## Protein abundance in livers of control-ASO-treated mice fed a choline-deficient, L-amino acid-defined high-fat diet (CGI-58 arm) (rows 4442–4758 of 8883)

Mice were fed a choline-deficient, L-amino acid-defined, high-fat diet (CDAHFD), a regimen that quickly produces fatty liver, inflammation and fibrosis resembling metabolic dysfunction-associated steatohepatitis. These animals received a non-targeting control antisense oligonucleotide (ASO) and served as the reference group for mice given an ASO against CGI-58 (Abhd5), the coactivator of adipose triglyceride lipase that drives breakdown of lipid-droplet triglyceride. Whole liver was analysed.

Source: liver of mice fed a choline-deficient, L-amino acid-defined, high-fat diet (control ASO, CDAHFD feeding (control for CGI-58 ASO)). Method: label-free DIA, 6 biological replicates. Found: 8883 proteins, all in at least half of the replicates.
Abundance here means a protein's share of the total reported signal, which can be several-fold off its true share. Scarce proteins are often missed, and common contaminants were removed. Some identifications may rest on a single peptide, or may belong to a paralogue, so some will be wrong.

| rank | gene name | name | share (ppm) | found in |
| --- | --- | --- | --- | --- |
| 4442 | Naa16 | N-alpha-acetyltransferase 16, NatA auxiliary subunit | 7.3 | 6/6 |
| 4443 | Pes1 | Pescadillo homolog | 7.3 | 6/6 |
| 4444 | Tprkb | EKC/KEOPS complex subunit Tprkb | 7.3 | 6/6 |
| 4445 | Abcb6 | ATP-binding cassette sub-family B member 6 | 7.3 | 6/6 |
| 4446 | Stard7 | StAR-related lipid transfer protein 7, mitochondrial | 7.3 | 6/6 |
| 4447 | Plin5 | Perilipin-5 | 7.3 | 6/6 |
| 4448 | Gtf2f2 | General transcription factor IIF subunit 2 | 7.3 | 6/6 |
| 4449 | Qrich1 | Transcriptional regulator QRICH1 | 7.3 | 6/6 |
| 4450 | Cnot7 | CCR4-NOT transcription complex subunit 7 | 7.3 | 6/6 |
| 4451 | Kank1 | KN motif and ankyrin repeat domains 1 | 7.3 | 6/6 |
| 4452 | Tbc1d13 | TBC1 domain family member 13 | 7.3 | 6/6 |
| 4453 | Hook1 | Protein Hook homolog 1 | 7.3 | 6/6 |
| 4454 | Slc17a3 | Solute carrier family 17 (sodium phosphate), member 3 | 7.3 | 6/6 |
| 4455 | Srrm1 | Serine/arginine repetitive matrix protein 1 | 7.3 | 6/6 |
| 4456 | Nmt2 | Glycylpeptide N-tetradecanoyltransferase 2 | 7.3 | 6/6 |
| 4457 | Timm23 | Mitochondrial import inner membrane translocase subunit Tim23 | 7.3 | 6/6 |
| 4458 | Alkbh3 | Alpha-ketoglutarate-dependent dioxygenase alkB homolog 3 | 7.3 | 6/6 |
| 4459 | Toe1 | Target of EGR1 protein 1 | 7.3 | 6/6 |
| 4460 | Niban2 | Protein Niban 2 | 7.3 | 6/6 |
| 4461 | H2bc21/H2bu2/H2bc26 | Histone H2B type 2-E | 7.3 | 5/6 |
| 4462 | Vps13d | Vacuolar protein sorting 13D | 7.3 | 6/6 |
| 4463 | Otud4 | OTU domain-containing protein 4 | 7.2 | 6/6 |
| 4464 | Parva | Alpha-parvin | 7.2 | 6/6 |
| 4465 | Mapk12 | Mitogen-activated protein kinase 12 | 7.2 | 6/6 |
| 4466 | Gyg1 | Glycogenin-1 | 7.2 | 6/6 |
| 4467 | Slc38a10 | Solute carrier family 38 member 10 | 7.2 | 6/6 |
| 4468 | Ppp2r1b | Serine/threonine-protein phosphatase 2A 65 kDa regulatory subunit A beta isoform | 7.2 | 6/6 |
| 4469 | Yif1b | Protein YIF1B | 7.2 | 6/6 |
| 4470 | Lbp | Lipopolysaccharide-binding protein | 7.2 | 6/6 |
| 4471 | Pex13 | Peroxisomal membrane protein PEX13 | 7.2 | 6/6 |
| 4472 | Ppih | Peptidyl-prolyl cis-trans isomerase H | 7.2 | 6/6 |
| 4473 | C1galt1c1 | C1GALT1-specific chaperone 1 | 7.2 | 6/6 |
| 4474 | Dmtn | Dematin | 7.2 | 6/6 |
| 4475 | Col12a1 | Collagen alpha-1(XII) chain | 7.2 | 6/6 |
| 4476 | Dnajc8 | DnaJ homolog subfamily C member 8 | 7.2 | 6/6 |
| 4477 | Naa12 | N-terminal amino-acid N(alpha)-acetyltransferase NatA | 7.2 | 6/6 |
| 4478 | Ttc19 | Tetratricopeptide repeat protein 19, mitochondrial | 7.2 | 6/6 |
| 4479 | Nat9 | Alpha/beta-tubulin-N-acetyltransferase 9 | 7.2 | 6/6 |
| 4480 | B4gat1 | Beta-1,4-glucuronyltransferase 1 | 7.2 | 6/6 |
| 4481 | Hdac3 | Histone deacetylase 3 | 7.2 | 6/6 |
| 4482 | Pxmp2 | Peroxisomal membrane protein 2 | 7.1 | 6/6 |
| 4483 | Abcd4 | Lysosomal cobalamin transporter ABCD4 | 7.1 | 6/6 |
| 4484 | Dnajb9 | DnaJ homolog subfamily B member 9 | 7.1 | 6/6 |
| 4485 | Gtf2f1 | General transcription factor IIF subunit 1 | 7.1 | 6/6 |
| 4486 | Themis2 | Protein THEMIS2 | 7.1 | 6/6 |
| 4487 | Erbb3 | Receptor tyrosine-protein kinase erbB-3 | 7.1 | 6/6 |
| 4488 | Cert1 | Ceramide transfer protein | 7.1 | 6/6 |
| 4489 | Kctd10 | BTB/POZ domain-containing adapter for CUL3-mediated RhoA degradation protein 3 | 7.1 | 6/6 |
| 4490 | Trim3 | Tripartite motif-containing protein 3 | 7.1 | 6/6 |
| 4491 | Rin3 | Ras and Rab interactor 3 | 7.1 | 6/6 |
| 4492 | Epm2aip1 | EPM2A-interacting protein 1 | 7.1 | 6/6 |
| 4493 | Slc35e1 | Solute carrier family 35 member E1 | 7.1 | 6/6 |
| 4494 | Itgb3 | Integrin beta-3 | 7.1 | 6/6 |
| 4495 | Ric8b/Ric8a | Chaperone Ric-8B | 7.1 | 6/6 |
| 4496 | Glb1l | Beta-galactosidase-1-like protein | 7.1 | 6/6 |
| 4497 | Pisd | Phosphatidylserine decarboxylase proenzyme, mitochondrial | 7.1 | 6/6 |
| 4498 | Dym | Dymeclin | 7.1 | 6/6 |
| 4499 | Xrn1 | 5'-3' exoribonuclease 1 | 7.1 | 6/6 |
| 4500 | Mapre3 | Microtubule-associated protein RP/EB family member 3 | 7.1 | 6/6 |
| 4501 | Arhgap42 | Rho GTPase-activating protein 42 | 7.1 | 6/6 |
| 4502 | Rnf40 | E3 ubiquitin-protein ligase BRE1B | 7.1 | 6/6 |
| 4503 | Rbm7 | RNA-binding protein 7 | 7.1 | 6/6 |
| 4504 | Ube2f | NEDD8-conjugating enzyme UBE2F | 7.1 | 6/6 |
| 4505 | Magi1 | Membrane-associated guanylate kinase, WW and PDZ domain-containing protein 1 | 7.1 | 6/6 |
| 4506 | Tmem97 | Sigma intracellular receptor 2 | 7.1 | 6/6 |
| 4507 | Cant1 | Soluble calcium-activated nucleotidase 1 | 7.1 | 6/6 |
| 4508 | Tmem177 | Transmembrane protein 177 | 7.1 | 6/6 |
| 4509 | Ccdc86 | Coiled-coil domain-containing protein 86 | 7.1 | 6/6 |
| 4510 | Top3b | DNA topoisomerase 3-beta-1 | 7 | 6/6 |
| 4511 | P4ha1 | Prolyl 4-hydroxylase subunit alpha-1 | 7 | 6/6 |
| 4512 | Nrbf2 | Nuclear receptor-binding factor 2 | 7 | 6/6 |
| 4513 | Rab33b/Rab33a | Ras-related protein Rab-33B | 7 | 6/6 |
| 4514 | Ei24 | Etoposide-induced protein 2.4 | 7 | 6/6 |
| 4515 | Ubp1 | Upstream-binding protein 1 | 7 | 6/6 |
| 4516 | Ak1 | Adenylate kinase isoenzyme 1 | 7 | 6/6 |
| 4517 | Carnmt1 | Carnosine N-methyltransferase | 7 | 6/6 |
| 4518 | Dda1 | DET1- and DDB1-associated protein 1 | 7 | 6/6 |
| 4519 | Ramac | RNA guanine-N7 methyltransferase activating subunit | 7 | 6/6 |
| 4520 | Dtnbp1 | Dysbindin | 7 | 6/6 |
| 4521 | Znf622 | Cytoplasmic 60S subunit biogenesis factor ZNF622 | 7 | 6/6 |
| 4522 | Fcn1 | Ficolin-1 | 7 | 6/6 |
| 4523 | Ttc39b | Tetratricopeptide repeat protein 39B | 7 | 6/6 |
| 4524 | Wdr75 | WD repeat-containing protein 75 | 7 | 6/6 |
| 4525 | Aatf | Protein AATF | 7 | 6/6 |
| 4526 | Ogfod3 | 2-oxoglutarate and iron-dependent oxygenase domain-containing protein 3 | 7 | 6/6 |
| 4527 | Atp9a | Probable phospholipid-transporting ATPase IIA | 7 | 6/6 |
| 4528 | Fam210a | Protein FAM210A | 7 | 6/6 |
| 4529 | Vma22 | Vacuolar ATPase assembly protein VMA22 | 7 | 6/6 |
| 4530 | Fbxl20 | F-box/LRR-repeat protein 20 | 7 | 6/6 |
| 4531 | Pofut2 | GDP-fucose protein O-fucosyltransferase 2 | 7 | 6/6 |
| 4532 | Trim33 | E3 ubiquitin-protein ligase TRIM33 | 7 | 6/6 |
| 4533 | Nostrin | Nostrin | 7 | 6/6 |
| 4534 | Dusp12 | Dual specificity protein phosphatase 12 | 7 | 6/6 |
| 4535 | Cd2bp2 | CD2 antigen cytoplasmic tail-binding protein 2 | 7 | 6/6 |
| 4536 | Hgh1 | Protein HGH1 homolog | 7 | 6/6 |
| 4537 | Fmnl2/Fmnl3 | Formin-like protein 2 | 7 | 6/6 |
| 4538 | Mlkl | Mixed lineage kinase domain-like protein | 7 | 6/6 |
| 4539 | Hmgcr | 3-hydroxy-3-methylglutaryl-coenzyme A reductase | 7 | 6/6 |
| 4540 | Rgl3 | Ral guanine nucleotide dissociation stimulator-like 3 | 7 | 6/6 |
| 4541 | Exoc6 | Exocyst complex component 6 | 7 | 6/6 |
| 4542 | Kiaa1671 | Uncharacterized protein KIAA1671 | 7 | 6/6 |
| 4543 | Ube2l6 | Ubiquitin/ISG15-conjugating enzyme E2 L6 | 7 | 6/6 |
| 4544 | Dph5 | Diphthine methyl ester synthase | 7 | 6/6 |
| 4545 | Ptprf | Receptor-type tyrosine-protein phosphatase F | 7 | 6/6 |
| 4546 | Sco1 | Protein SCO1 homolog, mitochondrial | 7 | 6/6 |
| 4547 | Adgre5 | Adhesion G protein-coupled receptor E5 | 7 | 6/6 |
| 4548 | Rdh5 | Retinol dehydrogenase 5 | 7 | 6/6 |
| 4549 | Phykpl | 5-phosphohydroxy-L-lysine phospho-lyase | 7 | 6/6 |
| 4550 | Arhgef10l | Rho guanine nucleotide exchange factor 10-like protein | 7 | 6/6 |
| 4551 | Cetn2 | Centrin-2 | 7 | 6/6 |
| 4552 | Lrat | Lecithin retinol acyltransferase | 6.9 | 6/6 |
| 4553 | Itga8 | Integrin alpha-8 | 6.9 | 6/6 |
| 4554 | Fnbp1 | Formin-binding protein 1 | 6.9 | 6/6 |
| 4555 | Ilkap | Integrin-linked kinase-associated serine/threonine phosphatase 2C | 6.9 | 6/6 |
| 4556 | Slc12a4 | Solute carrier family 12 member 4 | 6.9 | 6/6 |
| 4557 | Bcas3 | BCAS3 microtubule associated cell migration factor | 6.9 | 6/6 |
| 4558 | Ankrd40 | Ankyrin repeat domain-containing protein 40 | 6.9 | 6/6 |
| 4559 | Pwp1 | Periodic tryptophan protein 1 homolog | 6.9 | 6/6 |
| 4560 | Dio1 | Type I iodothyronine deiodinase | 6.9 | 6/6 |
| 4561 | Rbm4b/Rbm4 | RNA-binding protein 4B | 6.9 | 6/6 |
| 4562 | Casp9 | Caspase-9 | 6.9 | 6/6 |
| 4563 | Yipf6 | Protein YIPF6 | 6.9 | 6/6 |
| 4564 | Strip1 | Striatin-interacting protein 1 | 6.9 | 6/6 |
| 4565 | H2-Q4 | Histocompatibility 2, Q region locus 4 | 6.9 | 6/6 |
| 4566 | Stk16 | Serine/threonine-protein kinase 16 | 6.9 | 6/6 |
| 4567 | Polr2g | DNA-directed RNA polymerase II subunit RPB7 | 6.9 | 6/6 |
| 4568 | Cdc40 | Pre-mRNA-processing factor 17 | 6.9 | 6/6 |
| 4569 | Gltp | Glycolipid transfer protein | 6.9 | 6/6 |
| 4570 | Zdhhc5 | Palmitoyltransferase ZDHHC5 | 6.9 | 6/6 |
| 4571 | Dnajc22 | DnaJ homolog subfamily C member 22 | 6.9 | 6/6 |
| 4572 | Ppp1r12c | Protein phosphatase 1 regulatory subunit 12C | 6.9 | 6/6 |
| 4573 | Nip7 | 60S ribosome subunit biogenesis protein NIP7 homolog | 6.9 | 6/6 |
| 4574 | Commd4 | COMM domain-containing protein 4 | 6.9 | 6/6 |
| 4575 | Prkcq/Prkcd | Protein kinase C theta type | 6.9 | 6/6 |
| 4576 | Pno1 | RNA-binding protein PNO1 | 6.9 | 6/6 |
| 4577 | Irf6 | Interferon regulatory factor 6 | 6.9 | 6/6 |
| 4578 | Exosc10 | Exosome complex component 10 | 6.9 | 6/6 |
| 4579 | Usp16 | Ubiquitin carboxyl-terminal hydrolase 16 | 6.9 | 6/6 |
| 4580 | Chchd6 | MICOS complex subunit Mic25 | 6.9 | 6/6 |
| 4581 | Mcur1 | Mitochondrial calcium uniporter regulator 1 | 6.9 | 6/6 |
| 4582 | Tvp23b | Golgi apparatus membrane protein TVP23 homolog B | 6.9 | 6/6 |
| 4583 | Zzef1 | Zinc finger ZZ-type and EF-hand domain-containing protein 1 | 6.9 | 6/6 |
| 4584 | Calcrl | Calcitonin gene-related peptide type 1 receptor | 6.8 | 6/6 |
| 4585 | Mettl13 | eEF1A lysine and N-terminal methyltransferase | 6.8 | 6/6 |
| 4586 | Klhl9 | Kelch-like protein 9 | 6.8 | 6/6 |
| 4587 | Zc3h11a | Zinc finger CCCH domain-containing protein 11A | 6.8 | 6/6 |
| 4588 | Tmed3 | Transmembrane emp24 domain-containing protein 3 | 6.8 | 6/6 |
| 4589 | Cfap20 | Cilia- and flagella-associated protein 20 | 6.8 | 6/6 |
| 4590 | Mtrf1l | Peptide chain release factor 1-like, mitochondrial | 6.8 | 6/6 |
| 4591 | Ppp6c | Serine/threonine-protein phosphatase 6 catalytic subunit | 6.8 | 6/6 |
| 4592 | Daam1 | Disheveled-associated activator of morphogenesis 1 | 6.8 | 6/6 |
| 4593 | Parg | Poly(ADP-ribose) glycohydrolase | 6.8 | 6/6 |
| 4594 | Dnajc9 | DnaJ homolog subfamily C member 9 | 6.8 | 6/6 |
| 4595 | Hook2 | Protein Hook homolog 2 | 6.8 | 6/6 |
| 4596 | Zfyve26 | Zinc finger FYVE domain-containing protein 26 | 6.8 | 6/6 |
| 4597 | B1ARW8 | Uncharacterized protein C1orf122 homolog | 6.8 | 6/6 |
| 4598 | Akap12 | A-kinase anchor protein 12 | 6.8 | 6/6 |
| 4599 | Tbl3 | Transducin beta-like protein 3 | 6.8 | 6/6 |
| 4600 | Snx29 | Sorting nexin-29 | 6.8 | 6/6 |
| 4601 | Ccdc90b | Coiled-coil domain-containing protein 90B, mitochondrial | 6.8 | 6/6 |
| 4602 | Ikbkg | NF-kappa-B essential modulator | 6.8 | 6/6 |
| 4603 | Mak16 | Protein MAK16 homolog | 6.8 | 6/6 |
| 4604 | Psen2 | Presenilin-2 | 6.7 | 6/6 |
| 4605 | Gprc5c | G-protein coupled receptor family C group 5 member C | 6.7 | 6/6 |
| 4606 | Dus3l | tRNA-dihydrouridine(47) synthase [NAD(P)(+)]-like | 6.7 | 6/6 |
| 4607 | Plcb1 | 1-phosphatidylinositol 4,5-bisphosphate phosphodiesterase beta-1 | 6.7 | 6/6 |
| 4608 | Avl9 | Late secretory pathway protein AVL9 homolog | 6.7 | 6/6 |
| 4609 | Slc17a2 | Sodium-dependent phosphate transport protein 3 | 6.7 | 6/6 |
| 4610 | Fcgr1 | High affinity immunoglobulin gamma Fc receptor I | 6.7 | 6/6 |
| 4611 | Slc40a1 | Ferroportin | 6.7 | 6/6 |
| 4612 | Rab13 | Ras-related protein Rab-13 | 6.7 | 6/6 |
| 4613 | Arb2a | Cotranscriptional regulator ARB2A | 6.7 | 6/6 |
| 4614 | Rmc1 | Regulator of MON1-CCZ1 complex | 6.7 | 6/6 |
| 4615 | Heatr6 | HEAT repeat-containing protein 6 | 6.7 | 6/6 |
| 4616 | Stxbp1 | Syntaxin-binding protein 1 | 6.7 | 6/6 |
| 4617 | Cdc42ep1 | Cdc42 effector protein 1 | 6.7 | 6/6 |
| 4618 | Abcg8 | ATP-binding cassette sub-family G member 8 | 6.7 | 6/6 |
| 4619 | Ints1 | Integrator complex subunit 1 | 6.7 | 6/6 |
| 4620 | Nf2 | Merlin | 6.7 | 6/6 |
| 4621 | Tmem131 | Transmembrane protein 131 | 6.7 | 6/6 |
| 4622 | Alg11 | GDP-Man:Man(3)GlcNAc(2)-PP-Dol alpha-1,2-mannosyltransferase | 6.7 | 6/6 |
| 4623 | Jmjd6 | Bifunctional arginine demethylase and lysyl-hydroxylase JMJD6 | 6.7 | 6/6 |
| 4624 | Slc30a9 | Proton-coupled zinc antiporter SLC30A9, mitochondrial | 6.7 | 6/6 |
| 4625 | Pole3 | DNA polymerase epsilon subunit 3 | 6.7 | 6/6 |
| 4626 | Pip4p1 | Type 1 phosphatidylinositol 4,5-bisphosphate 4-phosphatase | 6.7 | 6/6 |
| 4627 | Tax1bp1 | Tax1-binding protein 1 homolog | 6.7 | 6/6 |
| 4628 | Mtfr1 | Mitochondrial fission regulator 1 | 6.7 | 6/6 |
| 4629 | Myct1 | Myc target protein 1 | 6.7 | 6/6 |
| 4630 | Zc3h14 | Zinc finger CCCH domain-containing protein 14 | 6.6 | 6/6 |
| 4631 | Map3k4 | Mitogen-activated protein kinase kinase kinase 4 | 6.6 | 6/6 |
| 4632 | Pih1d1 | PIH1 domain-containing protein 1 | 6.6 | 6/6 |
| 4633 | Msr1 | Macrophage scavenger receptor types I and II | 6.6 | 6/6 |
| 4634 | Tsc22d4 | TSC22 domain family protein 4 | 6.6 | 6/6 |
| 4635 | Thy1 | Thy-1 membrane glycoprotein | 6.6 | 6/6 |
| 4636 | Slc25a24 | Mitochondrial adenyl nucleotide antiporter SLC25A24 | 6.6 | 6/6 |
| 4637 | Necap2 | Adaptin ear-binding coat-associated protein 2 | 6.6 | 6/6 |
| 4638 | Cdc16 | Cell division cycle protein 16 homolog | 6.6 | 6/6 |
| 4639 | Utp18 | U3 small nucleolar RNA-associated protein 18 homolog | 6.6 | 6/6 |
| 4640 | Jmjd8 | JmjC domain-containing protein 8 | 6.6 | 6/6 |
| 4641 | Metap1d | Methionine aminopeptidase 1D, mitochondrial | 6.6 | 6/6 |
| 4642 | Ighv6-3 | Ig heavy chain V-III region U61 | 6.6 | 6/6 |
| 4643 | Ugt1a7 | UDP-glucuronosyltransferase 1A7 | 6.6 | 6/6 |
| 4644 | Ncf4 | Neutrophil cytosol factor 4 | 6.6 | 6/6 |
| 4645 | Wdr7 | WD repeat-containing protein 7 | 6.6 | 6/6 |
| 4646 | Adck1 | AarF domain-containing protein kinase 1 | 6.6 | 6/6 |
| 4647 | Rbbp6 | E3 ubiquitin-protein ligase RBBP6 | 6.6 | 6/6 |
| 4648 | Slc30a5 | Proton-coupled zinc antiporter SLC30A5 | 6.6 | 6/6 |
| 4649 | Armc8 | Armadillo repeat-containing protein 8 | 6.6 | 6/6 |
| 4650 | Art4 | Ecto-ADP-ribosyltransferase 4 | 6.6 | 6/6 |
| 4651 | Uri1 | Unconventional prefoldin RPB5 interactor | 6.6 | 6/6 |
| 4652 | Stap2 | Signal-transducing adaptor protein 2 | 6.6 | 6/6 |
| 4653 | Ctcf | Transcriptional repressor CTCF | 6.6 | 6/6 |
| 4654 | Pex10 | Peroxisome biogenesis factor 10 | 6.6 | 6/6 |
| 4655 | Anxa13 | Annexin A13 | 6.6 | 6/6 |
| 4656 | Dbr1 | Lariat debranching enzyme | 6.6 | 6/6 |
| 4657 | Nedd4l | E3 ubiquitin-protein ligase NEDD4-like | 6.5 | 6/6 |
| 4658 | Ankhd1 | Ankyrin repeat and KH domain containing 1 | 6.5 | 6/6 |
| 4659 | Nfkbib | NF-kappa-B inhibitor beta | 6.5 | 6/6 |
| 4660 | Enpp2 | Autotaxin | 6.5 | 6/6 |
| 4661 | Q9D9H8 | Mitochondrial protein C2orf69 homolog | 6.5 | 6/6 |
| 4662 | Ttc32 | Tetratricopeptide repeat protein 32 | 6.5 | 6/6 |
| 4663 | Ddx24 | ATP-dependent RNA helicase DDX24 | 6.5 | 6/6 |
| 4664 | Samd9l | Sterile alpha motif domain-containing protein 9-like | 6.5 | 6/6 |
| 4665 | Clasp1 | CLIP-associating protein 1 | 6.5 | 6/6 |
| 4666 | Oxnad1 | Oxidoreductase NAD-binding domain-containing protein 1 | 6.5 | 6/6 |
| 4667 | Rprd2 | Regulation of nuclear pre-mRNA domain-containing protein 2 | 6.5 | 6/6 |
| 4668 | Ptpn12 | Tyrosine-protein phosphatase non-receptor type 12 | 6.5 | 6/6 |
| 4669 | Gpr180 | Integral membrane protein GPR180 | 6.5 | 6/6 |
| 4670 | Ndfip1 | NEDD4 family-interacting protein 1 | 6.5 | 6/6 |
| 4671 | Neu1 | Sialidase-1 | 6.5 | 6/6 |
| 4672 | Efemp1 | EGF-containing fibulin-like extracellular matrix protein 1 | 6.5 | 6/6 |
| 4673 | Cops8 | COP9 signalosome complex subunit 8 | 6.5 | 6/6 |
| 4674 | Dcun1d2/Dcun1d1 | DCN1-like protein 2 | 6.5 | 6/6 |
| 4675 | Treml1 | Trem-like transcript 1 protein | 6.5 | 6/6 |
| 4676 | Myo1g | Unconventional myosin-Ig | 6.5 | 6/6 |
| 4677 | Pfdn5 | Prefoldin subunit 5 | 6.5 | 6/6 |
| 4678 | Fat1 | FAT atypical cadherin 1 | 6.5 | 6/6 |
| 4679 | Cpsf4 | Cleavage and polyadenylation specificity factor subunit 4 | 6.5 | 6/6 |
| 4680 | Nfyc | Nuclear transcription factor Y subunit gamma | 6.5 | 6/6 |
| 4681 | Ifi205a | Interferon-activable protein 205-A | 6.5 | 6/6 |
| 4682 | Dctn6 | Dynactin subunit 6 | 6.5 | 6/6 |
| 4683 | Cdk2 | Cyclin-dependent kinase 2 | 6.5 | 6/6 |
| 4684 | Ktn1 | Kinectin | 6.5 | 6/6 |
| 4685 | Gspt2 | Eukaryotic peptide chain release factor GTP-binding subunit ERF3B | 6.5 | 6/6 |
| 4686 | Syk | Tyrosine-protein kinase SYK | 6.5 | 6/6 |
| 4687 | Rcsd1 | CapZ-interacting protein | 6.5 | 6/6 |
| 4688 | Rnf121 | E3 ubiquitin ligase Rnf121 | 6.5 | 6/6 |
| 4689 | Snupn | Snurportin-1 | 6.4 | 6/6 |
| 4690 | Bysl | Bystin | 6.4 | 6/6 |
| 4691 | Ibtk | Inhibitor of Bruton tyrosine kinase | 6.4 | 6/6 |
| 4692 | Itgam | Integrin alpha-M | 6.4 | 6/6 |
| 4693 | D17h6s53e | Uncharacterized protein C6orf47 homolog | 6.4 | 6/6 |
| 4694 | Bop1 | Ribosome biogenesis protein BOP1 | 6.4 | 6/6 |
| 4695 | Casp1 | Caspase-1 | 6.4 | 6/6 |
| 4696 | Bfar | Bifunctional apoptosis regulator | 6.4 | 6/6 |
| 4697 | Thoc3 | THO complex subunit 3 | 6.4 | 6/6 |
| 4698 | Gp1ba | Platelet glycoprotein Ib alpha chain | 6.4 | 6/6 |
| 4699 | Peak1 | Inactive tyrosine-protein kinase PEAK1 | 6.4 | 6/6 |
| 4700 | Nsun6 | tRNA (cytosine(72)-C(5))-methyltransferase NSUN6 | 6.4 | 6/6 |
| 4701 | Tbc1d5 | TBC1 domain family member 5 | 6.4 | 6/6 |
| 4702 | Capn7 | Calpain-7 | 6.4 | 6/6 |
| 4703 | Bhmt2 | S-methylmethionine--homocysteine S-methyltransferase BHMT2 | 6.4 | 6/6 |
| 4704 | Thg1l | Probable tRNA(His) guanylyltransferase | 6.4 | 6/6 |
| 4705 | Stra6l | Stimulated by retinoic acid gene 6 protein-like | 6.4 | 6/6 |
| 4706 | Nectin1 | Nectin-1 | 6.4 | 6/6 |
| 4707 | Mapre2 | Microtubule-associated protein RP/EB family member 2 | 6.4 | 6/6 |
| 4708 | Mark3 | MAP/microtubule affinity-regulating kinase 3 | 6.4 | 6/6 |
| 4709 | Exoc6b | Exocyst complex component 6B | 6.4 | 6/6 |
| 4710 | Msi2 | RNA-binding protein Musashi homolog 2 | 6.4 | 6/6 |
| 4711 | Dnttip2 | Deoxynucleotidyltransferase terminal-interacting protein 2 | 6.4 | 6/6 |
| 4712 | Tubgcp2 | Gamma-tubulin complex component 2 | 6.4 | 6/6 |
| 4713 | Dhx16 | RNA helicase | 6.4 | 6/6 |
| 4714 | Pus7 | Pseudouridylate synthase 7 homolog | 6.4 | 6/6 |
| 4715 | Mrtfb | Myocardin-related transcription factor B | 6.4 | 6/6 |
| 4716 | Colec11 | Collectin-11 | 6.4 | 6/6 |
| 4717 | Crip1 | Cysteine-rich protein 1 | 6.4 | 6/6 |
| 4718 | Gpat3 | Glycerol-3-phosphate acyltransferase 3 | 6.4 | 6/6 |
| 4719 | Gemin5 | Gem-associated protein 5 | 6.4 | 6/6 |
| 4720 | Ppp1r18 | Phostensin | 6.4 | 6/6 |
| 4721 | Agmo | Alkylglycerol monooxygenase | 6.3 | 6/6 |
| 4722 | Bckdk | Branched-chain alpha-ketoacid dehydrogenase kinase | 6.3 | 6/6 |
| 4723 | Rnf20 | E3 ubiquitin-protein ligase BRE1A | 6.3 | 6/6 |
| 4724 | Ttc4 | Tetratricopeptide repeat protein 4 | 6.3 | 6/6 |
| 4725 | Adgrl2 | Adhesion G protein-coupled receptor L2 | 6.3 | 6/6 |
| 4726 | Polr2m | DNA-directed RNA polymerase II subunit GRINL1A | 6.3 | 6/6 |
| 4727 | Sec22a | Vesicle-trafficking protein SEC22a | 6.3 | 6/6 |
| 4728 | Isoc2b | Isochorismatase domain-containing protein 2B | 6.3 | 6/6 |
| 4729 | Wapl | Wings apart-like protein homolog | 6.3 | 6/6 |
| 4730 | Hdac11 | Histone deacetylase 11 | 6.3 | 6/6 |
| 4731 | Gbp1 | Guanylate-binding protein 1 | 6.3 | 6/6 |
| 4732 | Kiaa2013 | Uncharacterized protein KIAA2013 | 6.3 | 6/6 |
| 4733 | Ints9 | Integrator complex subunit 9 | 6.3 | 6/6 |
| 4734 | Nacc1 | Nucleus accumbens-associated protein 1 | 6.3 | 6/6 |
| 4735 | Gabpa | GA-binding protein alpha chain | 6.3 | 6/6 |
| 4736 | Tep1 | Telomerase protein component 1 | 6.3 | 6/6 |
| 4737 | Polr2c | DNA-directed RNA polymerase II subunit RPB3 | 6.3 | 6/6 |
| 4738 | Wdr3 | WD repeat-containing protein 3 | 6.3 | 6/6 |
| 4739 | Nat8f5 | Probable N-acetyltransferase family 8 member 5 | 6.3 | 6/6 |
| 4740 | Wdr44 | WD repeat-containing protein 44 | 6.3 | 6/6 |
| 4741 | Paxbp1 | PAX3- and PAX7-binding protein 1 | 6.3 | 6/6 |
| 4742 | Cnot11 | CCR4-NOT transcription complex subunit 11 | 6.3 | 6/6 |
| 4743 | Grk3/Grk2 | G protein-coupled receptor kinase 3 | 6.3 | 6/6 |
| 4744 | Reps2 | RalBP1-associated Eps domain-containing protein 2 | 6.3 | 6/6 |
| 4745 | Rasa3 | Ras GTPase-activating protein 3 | 6.3 | 6/6 |
| 4746 | Spg11 | Spatacsin | 6.3 | 6/6 |
| 4747 | Ube2j2 | Ubiquitin-conjugating enzyme E2 J2 | 6.3 | 6/6 |
| 4748 | Ptprj | Receptor-type tyrosine-protein phosphatase eta | 6.3 | 6/6 |
| 4749 | Fam120c | Constitutive coactivator of PPAR-gamma-like protein 2 | 6.3 | 6/6 |
| 4750 | Adcy9 | Adenylate cyclase type 9 | 6.3 | 6/6 |
| 4751 | Pop1 | Processing of 1, ribonuclease P/MRP family, (S. cerevisiae) | 6.3 | 6/6 |
| 4752 | Slc22a23 | Solute carrier family 22 member 23 | 6.3 | 6/6 |
| 4753 | Saa2 | Serum amyloid A-2 protein | 6.2 | 6/6 |
| 4754 | Tubgcp4 | Gamma-tubulin complex component 4 | 6.2 | 6/6 |
| 4755 | Ankle2 | Ankyrin repeat and LEM domain-containing protein 2 | 6.2 | 6/6 |
| 4756 | Zc3h4 | Zinc finger CCCH domain-containing protein 4 | 6.2 | 6/6 |
| 4757 | Nelfcd | Negative elongation factor D | 6.2 | 6/6 |
| 4758 | Abi3 | ABI gene family member 3 | 6.2 | 6/6 |